**Putative 2-hydroxyacid dehydrogenase SAUSA300_2254 (SAUSA300_2254), Staphylococcus aureus**

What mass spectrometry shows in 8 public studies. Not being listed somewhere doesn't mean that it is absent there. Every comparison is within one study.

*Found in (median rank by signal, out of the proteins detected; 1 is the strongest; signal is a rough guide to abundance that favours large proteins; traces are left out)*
• cultured cells | no. 180 of 1400 (7 studies, 52 to 440)

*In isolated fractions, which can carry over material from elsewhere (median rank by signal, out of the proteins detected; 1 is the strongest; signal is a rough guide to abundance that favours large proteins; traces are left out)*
• cultured cells, cell surface | no. 41 of 560 (1 study)

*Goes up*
• 6 h vs 3 h of growth [cells of Staphylococcus aureus USA300 LAC grown in TSB]: 2.4× (n=4)
• 16 h vs 3 h of growth [cells of Staphylococcus aureus USA300 LAC grown in TSB]: 5× (n=4)
• 16 h vs 3 h of growth [secreted proteins from Staphylococcus aureus USA300 LAC cultures grown in TSB]: 1.9× (n=4)
• growth on bovine serum vs growth on BHI [Staphylococcus aureus JE2 (MRSA) cultures grown on agar]: 2.2× (n=5)
• growth in milk vs growth on BHI [Staphylococcus aureus JE2 (MRSA) cultures grown on agar]: 2.7× (n=5)